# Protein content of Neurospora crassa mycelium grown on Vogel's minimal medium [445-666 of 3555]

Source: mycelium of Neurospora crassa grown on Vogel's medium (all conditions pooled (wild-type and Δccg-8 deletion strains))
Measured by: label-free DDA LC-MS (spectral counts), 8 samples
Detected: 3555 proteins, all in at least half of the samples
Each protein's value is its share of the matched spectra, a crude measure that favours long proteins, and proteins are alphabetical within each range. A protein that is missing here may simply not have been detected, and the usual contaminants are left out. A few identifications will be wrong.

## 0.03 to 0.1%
{"gene": "ace-3", "accession": "Q1K937", "name": "Pyruvate dehydrogenase E1 component subunit beta"}
{"gene": "acu-6", "accession": "Q7RVS9", "name": "Phosphoenolpyruvate carboxykinase (ATP)"}
{"gene": "acu-8", "accession": "P15937", "name": "Acetyl-CoA hydrolase"}
{"gene": "aga-1", "accession": "P33280", "name": "Arginase"}
{"gene": "alc-1", "accession": "P18407", "name": "Allantoicase"}
{"gene": "arg-12", "accession": "Q1K5I2", "name": "Ornithine carbamoyltransferase, mitochondrial"}
{"gene": "arg-2", "accession": "P22572", "name": "Carbamoyl phosphate synthase arginine-specific small chain"}
{"gene": "atp-3", "accession": "Q7SE71", "name": "ATP synthase subunit 4, mitochondrial"}
{"gene": "atp-5", "accession": "Q9P602", "name": "ATP synthase subunit 5, mitochondrial"}
{"gene": "atp7", "accession": "Q7SI16", "name": "ATP synthase subunit d, mitochondrial"}
{"gene": "B1D1.150", "accession": "Q9P6A5", "name": "Probable vesicular-fusion protein sec17 homolog"}
{"gene": "B1O14.280", "accession": "P21976", "name": "NADH-ubiquinone oxidoreductase 20.8 kDa subunit"}
{"gene": "B7H23.090", "accession": "Q7S7L7", "name": "Methionine aminopeptidase 2"}
{"gene": "bio-1", "accession": "Q7RXK2", "name": "biotin synthase"}
{"gene": "cbr1", "accession": "Q7RXL1", "name": "NADH-cytochrome b5 reductase 1"}
{"gene": "ccg-14", "accession": "Q1K679", "name": "Clock controlled protein CCG-14"}
{"gene": "ccg-15", "accession": "Q1K6S6", "name": "Clock-controlled gene-15"}
{"gene": "cfp", "accession": "P33287", "name": "Pyruvate decarboxylase"}
{"gene": "chol-1", "accession": "Q7SAJ6", "name": "Phosphatidylethanolamine N-methyltransferase"}
{"gene": "chs-1", "accession": "P29070", "name": "Chitin synthase 1"}
{"gene": "ck-1a", "accession": "V5IQ40", "name": "non-specific serine/threonine protein kinase"}
{"gene": "cka", "accession": "Q8TG13", "name": "Casein kinase II subunit alpha"}
{"gene": "cna-1", "accession": "Q05681", "name": "Serine/threonine-protein phosphatase 2B catalytic subunit"}
{"gene": "cot-1", "accession": "P38679", "name": "Serine/threonine-protein kinase cot-1"}
{"gene": "cpr2", "accession": "Q7S7Z6", "name": "Peptidyl-prolyl cis-trans isomerase B"}
{"gene": "cprA", "accession": "Q7SEI4", "name": "NADPH--cytochrome P450 reductase"}
{"gene": "crp-27", "accession": "Q7RV75", "name": "Small ribosomal subunit protein uS8"}
{"gene": "crp-63", "accession": "Q7RXY1", "name": "Large ribosomal subunit protein eL32"}
{"gene": "crp-7", "accession": "O93798", "name": "Small ribosomal subunit protein eS21"}
{"gene": "cyp41", "accession": "Q9P3X9", "name": "41 kDa peptidyl-prolyl cis-trans isomerase"}
{"gene": "cyt-1", "accession": "P07142", "name": "Cytochrome c1, heme protein, mitochondrial"}
{"gene": "dbp-5", "accession": "Q8X0X2", "name": "ATP-dependent RNA helicase dbp-5"}
{"gene": "do", "accession": "Q7S0A7", "name": "1,3-beta-glucan synthase"}
{"gene": "fbp-1", "accession": "Q7S6N8", "name": "fructose-bisphosphatase"}
{"gene": "fdh", "accession": "Q07103", "name": "Formate dehydrogenase"}
{"gene": "fes-1", "accession": "P07056", "name": "Cytochrome b-c1 complex subunit Rieske, mitochondrial"}
{"gene": "fpp", "accession": "Q92250", "name": "Farnesyl pyrophosphate synthase"}
{"gene": "gel-3", "accession": "Q1K677", "name": "1,3-beta-glucanosyltransferase"}
{"gene": "gh1-1", "accession": "U9W8B8", "name": "Beta-glucosidase"}
{"gene": "gh3-3", "accession": "Q7RWP2", "name": "beta-glucosidase"}
{"gene": "gh38-1", "accession": "Q7S1L0", "name": "alpha-mannosidase"}
{"gene": "gh63-1", "accession": "V5IM04", "name": "Mannosyl-oligosaccharide glucosidase"}
{"gene": "gln-1", "accession": "Q86ZF9", "name": "Glutamine synthetase"}
{"gene": "hh2a", "accession": "Q8X132", "name": "Histone H2A"}
{"gene": "ilv-4", "accession": "Q1K5I3", "name": "Acetolactate synthase small subunit"}
{"gene": "ilv-5", "accession": "Q7S4N8", "name": "Pyruvate decarboxylase"}
{"gene": "inv", "accession": "Q1K7I2", "name": "beta-fructofuranosidase"}
{"gene": "mak-2", "accession": "V5IKE7", "name": "Mitogen-activated protein kinase"}
{"gene": "mef1", "accession": "Q7SH14", "name": "Elongation factor G, mitochondrial"}
{"gene": "met-7", "accession": "P38675", "name": "Cystathionine gamma-synthase"}
{"gene": "mig-4", "accession": "Q7S2T5", "name": "Oxidoreductase"}
{"gene": "mpg-1", "accession": "Q7RVR8", "name": "Mannose-1-phosphate guanyltransferase"}
{"gene": "msp-45", "accession": "Q873L8", "name": "Mitochondrial escape protein 2"}
{"gene": "nca-1", "accession": "Q1K909", "name": "Calcium-transporting ATPase"}
{"gene": "NCU00028", "accession": "U9W4Q7", "name": "S-(Hydroxymethyl)glutathione dehydrogenase, variant"}
{"gene": "NCU00095", "accession": "Q7RYN3", "name": "Tetratricopeptide repeat protein 1"}
{"gene": "NCU00102", "accession": "Q7RYM6", "name": "P-loop containing nucleoside triphosphate hydrolase protein"}
{"gene": "NCU00162", "accession": "Q7RXP6", "name": "L-type lectin-like domain-containing protein"}
{"gene": "NCU00170", "accession": "Q7RXN8", "name": "DNAJ domain-containing protein"}
{"gene": "NCU00173", "accession": "Q7RXB4", "name": "S-formylglutathione hydrolase"}
{"gene": "NCU00199", "accession": "Q7RXM6", "name": "Nucleoporin NUP188"}
{"gene": "NCU00260", "accession": "Q7RZV3", "name": "Oxidoreductase"}
{"gene": "NCU00350", "accession": "Q7RZL5", "name": "Epoxide hydrolase"}
{"gene": "NCU00366", "accession": "Q7RYU2", "name": "Eukaryotic translation initiation factor 5"}
{"gene": "NCU00378", "accession": "Q7RYT1", "name": "Aldehyde dehydrogenase"}
{"gene": "NCU00481", "accession": "Q7RWU6", "name": "A-pheromone processing metallopeptidase Ste23"}
{"gene": "NCU00488", "accession": "A7UVV2", "name": "Protein phosphatase PP2A regulatory subunit A"}
{"gene": "NCU00522", "accession": "Q7SCL5", "name": "Cystathionine beta-lyase"}
{"gene": "NCU00614", "accession": "Q7SI37", "name": "ER membrane protein complex subunit 1"}
{"gene": "NCU00695", "accession": "Q7SHV9", "name": "FAS1 domain-containing protein"}
{"gene": "NCU00793", "accession": "Q7SFT8", "name": "Trehalose phosphate synthase"}
{"gene": "NCU00813", "accession": "Q7SEC1", "name": "Disulfide isomerase"}
{"gene": "NCU00936", "accession": "V5IPY2", "name": "Succinate-semialdehyde dehydrogenase"}
{"gene": "NCU00963", "accession": "V5IRP0", "name": "Methylenetetrahydrofolate dehydrogenase"}
{"gene": "NCU01455", "accession": "A3RNH7", "name": "Signal recognition particle subunit SRP72"}
{"gene": "NCU01546", "accession": "F5H9D4", "name": "coproporphyrinogen oxidase"}
{"gene": "NCU01638", "accession": "F5HFM2", "name": "DNA-directed RNA polymerase subunit"}
{"gene": "NCU01702", "accession": "Q7RVQ2", "name": "Nuclear pore protein"}
{"gene": "NCU01827", "accession": "Q1K580", "name": "60S ribosomal protein L27"}
{"gene": "NCU01912", "accession": "V5IP53", "name": "dolichyl-phosphate-mannose--protein mannosyltransferase"}
{"gene": "NCU01919", "accession": "Q7SH87", "name": "Ubiquitin carboxyl-terminal hydrolase"}
{"gene": "NCU02011", "accession": "Q7SFM1", "name": "Importin subunit beta-1"}
{"gene": "NCU02103", "accession": "Q7SDN0", "name": "DNA-directed RNA polymerase subunit"}
{"gene": "NCU02203", "accession": "Q7S469", "name": "RING-type E3 ubiquitin transferase"}
{"gene": "NCU02349", "accession": "Q7S407", "name": "UDP-glucose:glycoprotein glucosyltransferase"}
{"gene": "NCU02404", "accession": "V5ILJ4", "name": "RNP domain-containing protein"}
{"gene": "NCU02464", "accession": "Q7RW14", "name": "Neuronal-specific septin-3"}
{"gene": "NCU02480", "accession": "V5IP82", "name": "Short-chain dehydrogenase/reductase"}
{"gene": "NCU02493", "accession": "Q7SG71", "name": "Proteasome subunit alpha type"}
{"gene": "NCU02513", "accession": "Q7SHU9", "name": "ATP-dependent (S)-NAD(P)H-hydrate dehydratase"}
{"gene": "NCU02695", "accession": "Q7SH34", "name": "HMG box domain-containing protein"}
{"gene": "NCU02707", "accession": "Q7SH22", "name": "60S ribosomal protein L6"}
{"gene": "NCU02718", "accession": "V5IPA8", "name": "DUF3824 domain-containing protein"}
{"gene": "NCU02905", "accession": "Q7SHJ9", "name": "60S ribosomal protein L23"}
{"gene": "NCU03038", "accession": "Q7SDH0", "name": "40S ribosomal protein S13"}
{"gene": "NCU03263", "accession": "Q7SEG5", "name": "Transmembrane protein"}
{"gene": "NCU03399", "accession": "Q7RY12", "name": "YAG7-like dimerisation domain-containing protein"}
{"gene": "NCU03515", "accession": "Q1K4P2", "name": "Cell division control protein 10"}
{"gene": "NCU03947", "accession": "Q7RV01", "name": "E3 ubiquitin-protein ligase"}
{"gene": "NCU03963", "accession": "Q7RZA5", "name": "S-methyl-5'-thioadenosine phosphorylase"}
{"gene": "NCU03988", "accession": "Q7RXJ4", "name": "60S ribosomal protein L18"}
{"gene": "NCU04059", "accession": "Q7RZF8", "name": "Nucleoprotein TPR/MLP1 domain-containing protein"}
{"gene": "NCU04069", "accession": "Q7RZE9", "name": "3'(2'),5'-bisphosphate nucleotidase"}
{"gene": "NCU04087", "accession": "Q7RWM2", "name": "Aha1 domain-containing protein"}
{"gene": "NCU04121", "accession": "Q1K7M9", "name": "AP-1 complex subunit gamma"}
{"gene": "NCU04264", "accession": "Q1K7I3", "name": "Glutamate--ammonia ligase"}
{"gene": "NCU04289", "accession": "Q1K782", "name": "ethanolamine-phosphate cytidylyltransferase"}
{"gene": "NCU04292", "accession": "Q1K779", "name": "Branched-chain-amino-acid aminotransferase"}
{"gene": "NCU04368", "accession": "Q7RWR2", "name": "Glutathione S-transferase Gst3"}
{"gene": "NCU04442", "accession": "Q7RZ32", "name": "UDP-glucose 4-epimerase"}
{"gene": "NCU04443", "accession": "Q7RZ31", "name": "Quinone oxidoreductase"}
{"gene": "NCU04583", "accession": "Q1K655", "name": "Acetyltransferase"}
{"gene": "NCU04600", "accession": "V5ILA6", "name": "Protein phosphatase 2C homolog 2"}
{"gene": "NCU04640", "accession": "V5IMJ8", "name": "Eukaryotic translation initiation factor 2 beta subunit"}
{"gene": "NCU04698", "accession": "Q7S5X0", "name": "Spermine/spermidine synthase"}
{"gene": "NCU04784", "accession": "Q7S6Q1", "name": "Peptidase S59 domain-containing protein"}
{"gene": "NCU04815", "accession": "Q7S6M0", "name": "Lactoylglutathione lyase"}
{"gene": "NCU04930", "accession": "V5IPT2", "name": "Carboxylesterase type B domain-containing protein"}
{"gene": "NCU05069", "accession": "Q7RWL5", "name": "FAD dependent oxidoreductase"}
{"gene": "NCU05151", "accession": "Q1K591", "name": "Phosphoketolase"}
{"gene": "NCU05164", "accession": "Q7S8G9", "name": "Short chain dehydrogenase/reductase SDR"}
{"gene": "NCU05185", "accession": "Q7S8E0", "name": "Bifunctional cytochrome P450/NADPH--P450 reductase"}
{"gene": "NCU05375", "accession": "V5IPU5", "name": "MUC1 Extracellular alpha-1,4-glucan glucosidase"}
{"gene": "NCU05400", "accession": "Q1K8R9", "name": "LsmAD domain-containing protein"}
{"gene": "NCU05591", "accession": "Q7S6X2", "name": "ABC transporter CDR4"}
{"gene": "NCU05693", "accession": "Q7SBP5", "name": "Interferon-induced GTP-binding protein Mx2"}
{"gene": "NCU05837", "accession": "Q7S5K6", "name": "Vacuolar protein sorting-associated protein"}
{"gene": "NCU05937", "accession": "Q7S2E1", "name": "GDP-mannose pyrophosphorylase"}
{"gene": "NCU06099", "accession": "Q7S5I8", "name": "Eukaryotic translation initiation factor 2A"}
{"gene": "NCU06247", "accession": "Q7SBR0", "name": "AMP-activated protein kinase glycogen-binding domain-containing protein"}
{"gene": "NCU06251", "accession": "U9W326", "name": "KH domain RNA-binding protein"}
{"gene": "NCU06272", "accession": "Q7SB69", "name": "Mito ribosomal protein S16"}
{"gene": "NCU06327", "accession": "V5IQ66", "name": "Benzoate 4-monooxygenase cytochrome P450"}
{"gene": "NCU06355", "accession": "Q7S9V1", "name": "Karyopherin"}
{"gene": "NCU06448", "accession": "Q7RYW9", "name": "Enoyl-CoA hydratase"}
{"gene": "NCU06464", "accession": "Q7RYV5", "name": "Translationally-controlled tumor protein homolog"}
{"gene": "NCU06544", "accession": "P87253", "name": "Protein kinase C-like"}
{"gene": "NCU06661", "accession": "Q1K6Z3", "name": "60S ribosomal protein L22"}
{"gene": "NCU06684", "accession": "V5ILH6", "name": "RNA binding protein"}
{"gene": "NCU06720", "accession": "Q1K6X1", "name": "Carboxypeptidase"}
{"gene": "NCU06761", "accession": "Q1K8S9", "name": "sphinganine-1-phosphate aldolase"}
{"gene": "NCU06923", "accession": "Q7S3D0", "name": "Methionine aminopeptidase"}
{"gene": "NCU07112", "accession": "Q7S663", "name": "Uncharacterized protein"}
{"gene": "NCU07380", "accession": "Q7S2I2", "name": "Eukaryotic translation initiation factor 3 subunit D"}
{"gene": "NCU07554", "accession": "Q7S024", "name": "Structural maintenance of chromosomes protein"}
{"gene": "NCU07574", "accession": "Q7S118", "name": "NTF2 and RRM domain-containing protein"}
{"gene": "NCU07733", "accession": "Q7S8Q8", "name": "Probable electron transfer flavoprotein subunit beta"}
{"gene": "NCU07738", "accession": "Q7S0V4", "name": "Ca3427-like PBP 2 domain-containing protein"}
{"gene": "NCU07755", "accession": "Q7S1S3", "name": "Tyrosine--tRNA ligase"}
{"gene": "NCU07832", "accession": "Q7SBD3", "name": "Pre-mRNA processing splicing factor 8"}
{"gene": "NCU07859", "accession": "Q7SBV0", "name": "sphingolipid C(9)-methyltransferase"}
{"gene": "NCU07941", "accession": "Q7S9X7", "name": "Aspartate aminotransferase"}
{"gene": "NCU08003", "accession": "Q7SAN7", "name": "RSC complex subunit"}
{"gene": "NCU08004", "accession": "Q7RVY2", "name": "Probable electron transfer flavoprotein subunit alpha"}
{"gene": "NCU08133", "accession": "Q7S4J8", "name": "Carbonic anhydrase"}
{"gene": "NCU08272", "accession": "Q7S8J5", "name": "Cytochrome b2"}
{"gene": "NCU08277", "accession": "Q7S8J0", "name": "Eukaryotic translation initiation factor 2 alpha subunit"}
{"gene": "NCU08333", "accession": "Q7SGS9", "name": "Cysteine proteinase 1, mitochondrial"}
{"gene": "NCU08344", "accession": "Q7RW15", "name": "60s ribosomal protein"}
{"gene": "NCU08500", "accession": "V5IPM8", "name": "40S ribosomal protein S8"}
{"gene": "NCU08578", "accession": "Q7S021", "name": "Oxysterol binding protein"}
{"gene": "NCU08669", "accession": "Q7S8W6", "name": "Betaine aldehyde dehydrogenase 2"}
{"gene": "NCU08671", "accession": "Q7S8W4", "name": "Phosphomevalonate kinase"}
{"gene": "NCU08935", "accession": "Q7S7F6", "name": "Peroxisomal-coenzyme A synthetase"}
{"gene": "NCU08946", "accession": "Q1K6R7", "name": "Prohibitin"}
{"gene": "NCU09024", "accession": "Q7S2V1", "name": "GMC oxidoreductase"}
{"gene": "NCU09119", "accession": "Q7S2M9", "name": "ATP synthase subunit gamma"}
{"gene": "NCU09175", "accession": "Q7S340", "name": "GPI-anchored cell wall beta-1,3-endoglucanase EglC"}
{"gene": "NCU09202", "accession": "V5IR68", "name": "non-specific serine/threonine protein kinase"}
{"gene": "NCU09266", "accession": "Q7SF44", "name": "methylmalonate-semialdehyde dehydrogenase (CoA acylating)"}
{"gene": "NCU09721", "accession": "Q7S2Q5", "name": "AP complex subunit beta"}
{"gene": "NCU09911", "accession": "Q7S145", "name": "Formyltetrahydrofolate deformylase"}
{"gene": "NCU09931", "accession": "F5H9K1", "name": "Oxidoreductase"}
{"gene": "NCU10810", "accession": "A7UW79", "name": "mRNA splicing protein"}
{"gene": "NCU10927", "accession": "A7UWE1", "name": "Signal recognition particle subunit SRP68"}
{"gene": "NCU11288", "accession": "A7UWH7", "name": "Probable Xaa-Pro aminopeptidase NCU11288"}
{"gene": "NCU11356", "accession": "A7UWZ8", "name": "Phenazine biosynthesis PhzC/PhzF protein"}
{"gene": "NCU11369", "accession": "V5IM28", "name": "BAR domain-containing protein"}
{"gene": "ncw-1", "accession": "Q1K5A2", "name": "Non-anchored cell wall protein 1"}
{"gene": "npc-2", "accession": "Q7SDU4", "name": "Nascent polypeptide-associated complex subunit beta"}
{"gene": "nuo-49", "accession": "P22142", "name": "NADH-ubiquinone oxidoreductase 49 kDa subunit, mitochondrial"}
{"gene": "os-1", "accession": "Q1K908", "name": "histidine kinase"}
{"gene": "pan-1", "accession": "Q7SAT8", "name": "Actin cytoskeleton-regulatory complex protein pan-1"}
{"gene": "pca-1", "accession": "Q7S051", "name": "Proteasome subunit alpha type 6"}
{"gene": "pca-4", "accession": "U9W2Y4", "name": "Proteasome subunit alpha type"}
{"gene": "pca-6", "accession": "Q1K6X9", "name": "Proteasome subunit alpha type"}
{"gene": "pcb-7", "accession": "Q7S0B8", "name": "Proteasome subunit beta"}
{"gene": "pph-3", "accession": "Q9UW86", "name": "Serine/threonine-protein phosphatase PP1"}
{"gene": "ppm-1", "accession": "Q7RYP0", "name": "6-phosphogluconolactonase"}
{"gene": "prm-1", "accession": "Q7SD47", "name": "Protein arginine N-methyltransferase 1"}
{"gene": "PSD2", "accession": "Q1K8E2", "name": "Phosphatidylserine decarboxylase proenzyme 2"}
{"gene": "ran", "accession": "Q7RVL0", "name": "GTP-binding nuclear protein GSP1/Ran"}
{"gene": "rco-1", "accession": "P78706", "name": "Transcriptional repressor rco-1"}
{"gene": "rdi-1", "accession": "Q7RVX7", "name": "Rho-gdp dissociation inhibitor"}
{"gene": "rho-1", "accession": "Q7RXU8", "name": "Rho-type GTPase"}
{"gene": "rib-3", "accession": "V5ILK6", "name": "GTP cyclohydrolase II"}
{"gene": "rna-14", "accession": "Q7S1Y0", "name": "mRNA 3'-end-processing protein rna-14"}
{"gene": "rnr-1", "accession": "Q9UW15", "name": "Ribonucleoside-diphosphate reductase large chain"}
{"gene": "rpa-1", "accession": "Q1K7R9", "name": "Replication protein A subunit"}
{"gene": "rpl-11", "accession": "Q7RVN0", "name": "Large ribosomal subunit protein uL5"}
{"gene": "rpl-12", "accession": "Q9C285", "name": "Large ribosomal subunit protein uL11"}
{"gene": "rpl-15", "accession": "Q8X034", "name": "Large ribosomal subunit protein eL15"}
{"gene": "rpl-17", "accession": "Q9HE25", "name": "Large ribosomal subunit protein uL22"}
{"gene": "rpl-30", "accession": "Q7S7F1", "name": "Large ribosomal subunit protein eL30"}
{"gene": "rpn-11", "accession": "Q7SEB1", "name": "26S proteasome regulatory subunit RPN11"}
{"gene": "rpn-3", "accession": "Q7S4G9", "name": "26S proteasome non-ATPase regulatory subunit 3"}
{"gene": "rpn-6", "accession": "Q1K564", "name": "26S proteasome non-ATPase regulatory subunit 11"}
{"gene": "rpn-7", "accession": "Q7RZ97", "name": "Proteasome regulatory particle"}
{"gene": "rpn-8", "accession": "Q8WZY4", "name": "26S proteasome regulatory subunit rpn-8"}
{"gene": "rpn-9", "accession": "Q7S4V3", "name": "Proteasome regulatory particle subunit"}
{"gene": "rps-17", "accession": "P27770", "name": "Small ribosomal subunit protein eS17"}
{"gene": "rpt-2", "accession": "F5HCG6", "name": "26S protease regulatory subunit 4"}
{"gene": "stk-50", "accession": "Q7RVX6", "name": "Serine/threonine-protein kinase gad8"}
{"gene": "tca-10", "accession": "V5IQY5", "name": "Succinate dehydrogenase [ubiquinone] iron-sulfur subunit, mitochondrial"}
{"gene": "tca-2", "accession": "V5IQA3", "name": "Citrate synthase"}
{"gene": "tif-34", "accession": "Q7RXH4", "name": "Eukaryotic translation initiation factor 3 subunit I"}
{"gene": "tim44", "accession": "Q1K930", "name": "Mitochondrial inner membrane translocase subunit TIM44"}
{"gene": "trp-2", "accession": "F5HB18", "name": "Anthranilate synthase component I"}
{"gene": "vma-13", "accession": "Q7SGA4", "name": "V-type proton ATPase subunit H"}
{"gene": "vph-1", "accession": "Q01290", "name": "V-type proton ATPase subunit a"}
{"gene": "ylo-1", "accession": "Q1K615", "name": "Beta-apo-4'-carotenal oxygenase"}
{"gene": "ypt-1", "accession": "P33723", "name": "GTP-binding protein ypt1"}